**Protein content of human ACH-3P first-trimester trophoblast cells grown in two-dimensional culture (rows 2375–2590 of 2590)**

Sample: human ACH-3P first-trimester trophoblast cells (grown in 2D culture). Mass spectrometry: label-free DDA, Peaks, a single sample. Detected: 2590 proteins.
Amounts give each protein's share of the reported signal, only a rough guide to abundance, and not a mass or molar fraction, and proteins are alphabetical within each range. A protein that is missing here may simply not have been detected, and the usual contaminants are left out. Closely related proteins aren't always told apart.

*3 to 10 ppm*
• Globin family profile domain-containing protein (A0A2R8Y7X9)
• Golgi resident protein GCP60 (ACBD3) [Q9H3P7]
• Medium-chain acyl-CoA ligase ACSF2, mitochondrial (ACSF2) [Q96CM8]
• Beta-centractin (ACTR1B) [P42025]
• Adenosine deaminase (ADA) [A0A8Q3WKY2]
• Disintegrin and metalloproteinase domain-containing protein 10 (ADAM10) [O14672]
• Double-stranded RNA-specific adenosine deaminase (ADAR) [P55265]
• Activity-dependent neuroprotector homeobox protein (ADNP) [Q9H2P0]
• AFG3 like matrix AAA peptidase subunit 2 (AFG3L2) [A0A8I5KVV1]
• Protein ELYS (AHCTF1) [Q8WYP5]
• Microtubule organization protein AKNA (AKNA) [Q7Z591]
• Aldo-keto reductase family 1 member A1 (AKR1A1) [P14550]
• Chitobiosyldiphosphodolichol beta-mannosyltransferase (ALG1) [Q9BT22]
• Ankyrin-3 (ANK3) [Q12955]
• Endoplasmic reticulum transmembrane helix translocase (ATP13A1) [Q9HD20]
• Sarcoplasmic/endoplasmic reticulum calcium ATPase 3 (ATP2A3) [Q93084]
• V-type proton ATPase subunit C 1 (ATP6V1C1) [P21283]
• V-type proton ATPase subunit C 2 (ATP6V1C2) [Q8NEY4]
• V-type proton ATPase subunit F (ATP6V1F) [Q16864]
• V-type proton ATPase subunit G 1 (ATP6V1G1) [O75348]
• BAG family molecular chaperone regulator 3 (BAG3) [O95817]
• Branched-chain-amino-acid aminotransferase, mitochondrial (BCAT2) [O15382]
• BCR activator of RhoGEF and GTPase (BCR) [H0Y554]
• BUD13 homolog (BUD13) [Q9BRD0]
• Caveolin-1 (CAV1) [Q03135]
• Coiled-coil domain-containing protein 22 (CCDC22) [O60826]
• Hsp90 co-chaperone Cdc37 (CDC37) [Q16543]
• Serine/threonine-protein kinase MRCK gamma (CDC42BPG) [Q6DT37]
• CDK5 regulatory subunit-associated protein 3 (CDK5RAP3) [Q96JB5]
• Cingulin (CGN) [Q9P2M7]
• Chromodomain-helicase-DNA-binding protein 8 (CHD8) [Q9HCK8]
• Cytoplasmic linker associated protein 1 (CLASP1) [A0A8V8TLP7]
• Cytoplasmic linker associated protein 2 (CLASP2) [A0A0U1RQI6]
• Protein CMSS1 (CMSS1) [Q9BQ75]
• Bifunctional coenzyme A synthase (COASY) [Q13057]
• Coronin-2A (CORO2A) [Q92828]
• Cathepsin D (CTSD) [A0A1B0GV23]
• Cathepsin Z (CTSZ) [A0A7P0TAT6]
• Cullin-5 (CUL5) [Q93034]
• CWF19 like cell cycle control factor 1 (CWF19L1) [A0A286YF56]
• NADH-cytochrome b5 reductase 2 (CYB5R2) [Q6BCY4]
• CYFIP-related Rac1 interactor A (CYRIA) [Q9H0Q0]
• ATP-dependent RNA helicase DDX51 (DDX51) [Q8N8A6]
• Putative pre-mRNA-splicing factor ATP-dependent RNA helicase DHX32 (DHX32) [Q7L7V1]
• Disco-interacting protein 2 homolog B (DIP2B) [Q9P265]
• DnaJ homolog subfamily C member 10 (DNAJC10) [Q8IXB1]
• DnaJ homolog subfamily C member 13 (DNAJC13) [O75165]
• EH domain-containing protein 4 (EHD4) [Q9H223]
• Elongator complex protein 1 (ELP1) [A0A6Q8PEX6]
• EMILIN-2 (EMILIN2) [Q9BXX0]
• GTPase Era, mitochondrial (ERAL1) [O75616]
• Endoplasmic reticulum aminopeptidase 1 (ERAP1) [Q9NZ08]
• DUF3456 domain-containing protein (F8VP03)
• Protein FAM98A (FAM98A) [Q8NCA5]
• FLYWCH family member 2 (FLYWCH2) [I3L4I0]
• GRB2-associated-binding protein 2 (GAB2) [Q9UQC2]
• GA-binding protein subunit beta-1 (GABPB1) [Q06547]
• GTPase-activating protein and VPS9 domain-containing protein 1 (GAPVD1) [Q14C86]
• Guanylate-binding protein 1 (GBP1) [P32455]
• Guanylate-binding protein 2 (GBP2) [P32456]
• GRIP and coiled-coil domain-containing protein 2 (GCC2) [Q8IWJ2]
• DNA replication complex GINS protein SLD5 (GINS4) [E5RFF9]
• Guanine nucleotide-binding protein G(i) subunit alpha-3 (GNAI3) [P08754]
• Golgin A3 (GOLGA3) [A0A8I5QKX6]
• Golgi phosphoprotein 3 like (GOLPH3L) [Q5T5I6]
• Gephyrin (GPHN) [Q9NQX3]
• General transcription factor 3C polypeptide 4 (GTF3C4) [Q9UKN8]
• Chaperone DnaJ C-terminal domain-containing protein (H7C2Y5)
• Adenosine 5'-monophosphoramidase HINT2 (HINT2) [Q9BX68]
• Putative heat shock protein HSP 90-alpha A4 (HSP90AA4P) [Q58FG1]
• Integrator complex subunit 4 (INTS4) [A0A8Q3WKC9]
• Importin-8 (IPO8) [O15397]
• Interferon regulatory factor 2-binding protein 2 (IRF2BP2) [Q7Z5L9]
• [histone H3]-trimethyl-L-lysine(4) demethylase (KDM5B) [A0A3B3IS40]
• Kinesin-like protein KIF2A (KIF2A) [O00139]
• Kinesin-like protein KIF2C (KIF2C) [Q99661]
• Lysine-rich nucleolar protein 1 (KNOP1) [Q1ED39]
• Kinetochore-associated protein 1 (KNTC1) [P50748]
• non-specific serine/threonine protein kinase (KSR1) [A0A2R8Y5H9]
• La-related protein 1B (LARP1B) [Q659C4]
• Lon protease homolog 2, peroxisomal (LONP2) [Q86WA8]
• Protein LTV1 homolog (LTV1) [Q96GA3]
• gamma-glutamylcyclotransferase (M0QZK8)
• Melanoma-associated antigen D2 (MAGED2) [Q9UNF1]
• alpha-1,2-Mannosidase (MAN1B1) [A0A804HL61]
• Microtubule-associated protein 1S (MAP1S) [Q66K74]
• Muscleblind like splicing regulator 1 (MBNL1) [A0A0A0MQX8]
• Mediator of RNA polymerase II transcription subunit 12 (MED12) [Q93074]
• Malectin (MLEC) [Q14165]
• Protein MON2 homolog (MON2) [Q7Z3U7]
• Small ribosomal subunit protein bS6m (MRPS6) [P82932]
• Homeobox protein MSX-2 (MSX2) [P35548]
• S-methyl-5'-thioadenosine phosphorylase (MTAP) [B4DUC8]
• Methionine synthase (MTR) [Q99707]
• Myeloid derived growth factor (MYDGF) [M0QYN0]
• N-alpha-acetyltransferase 25, NatB auxiliary subunit (NAA25) [Q14CX7]
• Nuclear receptor corepressor 2 (NCOR2) [C9J7T7]
• NADH dehydrogenase [ubiquinone] 1 alpha subcomplex subunit 12 (NDUFA12) [Q9UI09]
• NADH dehydrogenase [ubiquinone] flavoprotein 2, mitochondrial (NDUFV2) [E7EPT4]
• Nucleolar protein 8 (NOL8) [F5GWN9]
• GTPase NRas (NRAS) [P01111]
• Kinetochore-associated protein NSL1 homolog (NSL1) [Q96IY1]
• Putative NOL1/NOP2/Sun domain family member 5B (NSUN5P1) [Q3KNT7]
• Putative methyltransferase NSUN5C (NSUN5P2) [Q63ZY6]
• Protein OS-9 (OS9) [Q13438]
• OTU domain-containing protein 4 (OTUD4) [Q01804]
• Prolyl 3-hydroxylase 2 (P3H2) [Q8IVL5]
• Pyruvate dehydrogenase E1 component subunit alpha, testis-specific form, mitochondrial (PDHA2) [P29803]
• Phosphatidylinositol 4-phosphate 3-kinase C2 domain-containing subunit alpha (PIK3C2A) [O00443]
• Polyribonucleotide nucleotidyltransferase 1, mitochondrial (PNPT1) [Q8TCS8]
• Protein phosphatase 1A (PPM1A) [P35813]
• Protein phosphatase 1B (PPM1B) [O75688]
• Serine/threonine-protein phosphatase 2A 56 kDa regulatory subunit epsilon isoform (PPP2R5E) [Q16537]
• Protein arginine N-methyltransferase 3 (PRMT3) [O60678]
• Mitochondrial ribonuclease P catalytic subunit (PRORP) [O15091]
• 26S proteasome non-ATPase regulatory subunit 14 (PSMD14) [O00487]
• N-acetyltaurine hydrolase (PTER) [Q96BW5]
• Tyrosine-protein phosphatase non-receptor type 23 (PTPN23) [Q9H3S7]
• Periodic tryptophan protein 2 homolog (PWP2) [Q15269]
• Ras-related protein Rab-5A (RAB5A) [P20339]
• REST corepressor 3 (RCOR3) [Q9P2K3]
• RAB11-binding protein RELCH (RELCH) [Q9P260]
• Mitochondrial Rho GTPase 2 (RHOT2) [Q8IXI1]
• Chaperone Ric-8A (RIC8A) [Q9NPQ8]
• Replication timing regulatory factor 1 (RIF1) [H7BZN3]
• Rab interacting lysosomal protein like 1 (RILPL1) [A0A1B0GVV3]
• E3 ubiquitin-protein ligase BRE1A (RNF20) [Q5VTR2]
• Large ribosomal subunit protein eL34 (RPL34) [P49207]
• Regulation of nuclear pre-mRNA domain-containing protein 2 (RPRD2) [Q5VT52]
• Pseudouridylate synthase RPUSD2 (RPUSD2) [Q8IZ73]
• RNA polymerase-associated protein RTF1 homolog (RTF1) [Q92541]
• Septin-10 (SEPTIN10) [Q9P0V9]
• Superkiller complex protein 8 (SKIC8) [Q9GZS3]
• Peroxisomal membrane protein PMP34 (SLC25A17) [O43808]
• Neutral amino acid transporter 9 (SLC38A9) [Q8NBW4]
• SWI/SNF complex subunit SMARCC2 (SMARCC2) [Q8TAQ2]
• Structural maintenance of chromosomes protein 6 (SMC6) [Q96SB8]
• Sp3 transcription factor (SP3) [A0A494C070]
• SRSF protein kinase 1 (SRPK1) [H3BLV9]
• Cohesin subunit SA-1 (STAG1) [Q8WVM7]
• Signal transducer and activator of transcription 2 (STAT2) [P52630]
• Signal transducer and activator of transcription (STAT3) [A0A7I2V5N9]
• Small ubiquitin like modifier 3 (SUMO3) [A8MU27]
• ATP-dependent RNA helicase SUPV3L1, mitochondrial (SUPV3L1) [Q8IYB8]
• Protein TANC2 (TANC2) [Q9HCD6]
• Antigen peptide transporter 1 (TAP1) [Q03518]
• ABC-type antigen peptide transporter (TAP2) [X5CMH5]
• TAP binding protein (TAPBP) [A0A8V8TQC5]
• TatD DNase domain containing 1 (TATDN1) [E5RG17]
• Tubulin folding cofactor B (TBCB) [K7EP07]
• TBC domain-containing protein kinase-like protein (TBCK) [Q8TEA7]
• Treacle protein (TCOF1) [Q13428]
• Terminal nucleotidyltransferase 4B (TENT4B) [Q8NDF8]
• Telomeric repeat-binding factor 2 (TERF2) [Q15554]
• THO complex subunit 1 (THOC1) [Q96FV9]
• tRNA (guanine(6)-N(2))-methyltransferase THUMP3 (THUMPD3) [Q9BV44]
• Proton-transporting V-type ATPase complex assembly regulator TMEM9 (TMEM9) [Q9P0T7]
• Thyroid receptor-interacting protein 11 (TRIP11) [Q15643]
• TELO2-interacting protein 1 homolog (TTI1) [O43156]
• Tubulin beta-2A chain (TUBB2A) [Q13885]
• Gamma-tubulin complex component 3 (TUBGCP3) [Q96CW5]
• Ubiquitin-like modifier-activating enzyme 5 (UBA5) [Q9GZZ9]
• Ubiquitin associated protein 2 (UBAP2) [A0A8C8KGQ8]
• Ubiquitin-conjugating enzyme E2 variant 2 (UBE2V2) [Q15819]
• Ubiquitin conjugation factor E4 A (UBE4A) [Q14139]
• Unhealthy ribosome biogenesis protein 2 homolog (URB2) [Q14146]
• Ubiquitin carboxyl-terminal hydrolase 8 (USP8) [P40818]
• U3 small nucleolar RNA-associated protein 25 homolog (UTP25) [Q68CQ4]
• WASH complex subunit 4 (WASHC4) [Q2M389]
• WD repeat-containing protein 70 (WDR70) [Q9NW82]
• Tyrosine-protein kinase (YES1) [J3QRU1]
• Zinc finger CCCH domain-containing protein 13 (ZC3H13) [Q5T200]
• Zinc finger CCCH-type with G patch domain-containing protein (ZGPAT) [Q8N5A5]
• Zinc finger protein 217 (ZNF217) [O75362]

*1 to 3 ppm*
• Uncharacterized protein (A0A2R8YE69)
• Ataxin-2 (ATXN2) [Q99700]
• Bromodomain adjacent to zinc finger domain protein 1A (BAZ1A) [Q9NRL2]
• Bromodomain-containing protein 1 (BRD1) [O95696]
• Bromodomain-containing protein 4 (BRD4) [O60885]
• Bromodomain and PHD finger containing 3 (BRPF3) [E9PI60]
• Centromere protein F (CENPF) [P49454]
• Centrosomal protein 131 (CEP131) [I3L2X7]
• Centrosomal protein of 85 kDa (CEP85) [Q6P2H3]
• cTAGE family member 4 (CTAGE4) [Q8IX94]
• cTAGE family member 8 (CTAGE8) [P0CG41]
• C-terminal-binding protein 1 (CTBP1) [Q13363]
• ATP-dependent RNA helicase DDX19B (DDX19B) [Q9UMR2]
• ATP-dependent RNA helicase DHX29 (DHX29) [Q7Z478]
• Erythrocyte membrane protein band 4.1 like 3 (EPB41L3) [A0A0A0MSA4]
• Erlin-1 (ERLIN1) [O75477]
• Protein FAM234A (FAM234A) [Q9H0X4]
• Fanconi anemia group D2 protein (FANCD2) [Q9BXW9]
• N-acetylglucosamine-6-sulfatase (GNS) [P15586]
• Golgin subfamily A member 4 (GOLGA4) [Q13439]
• RNA-binding protein 27 (LOC127814297) [U3KPZ7]
• Volume-regulated anion channel subunit LRRC8A (LRRC8A) [Q8IWT6]
• Mediator of RNA polymerase II transcription subunit 24 (MED24) [F5GY88]
• ATPase MORC2 (MORC2) [Q9Y6X9]
• Small ribosomal subunit protein mS33 (MRPS33) [Q9Y291]
• Myomegalin (PDE4DIP) [Q5VU43]
• Pyruvate dehydrogenase protein X component, mitochondrial (PDHX) [O00330]
• 1-phosphatidylinositol 4,5-bisphosphate phosphodiesterase beta-3 (PLCB3) [Q01970]
• POU domain, class 2, transcription factor 1 (POU2F1) [P14859]
• Polypyrimidine tract-binding protein 2 (PTBP2) [Q9UKA9]
• RNA-binding protein 27 (RBM27) [Q9P2N5]
• GTP-binding protein Rheb (RHEB) [Q15382]
• E3 ubiquitin protein ligase (RNF40) [H3BP71]
• Endophilin-B1 (SH3GLB1) [Q9Y371]
• Synapse-associated protein 1 (SYAP1) [Q96A49]
• TBC1 domain family member 5 (TBC1D5) [Q92609]
• Sigma intracellular receptor 2 (TMEM97) [Q5BJF2]
• TATA element modulatory factor (TMF1) [P82094]
• TNF receptor-associated factor 2 (TRAF2) [Q12933]
• Dual specificity protein kinase TTK (TTK) [P33981]
• Vacuole membrane protein 1 (VMP1) [Q96GC9]

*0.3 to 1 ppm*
• WASH complex subunit 2C (WASHC2C) [Q9Y4E1]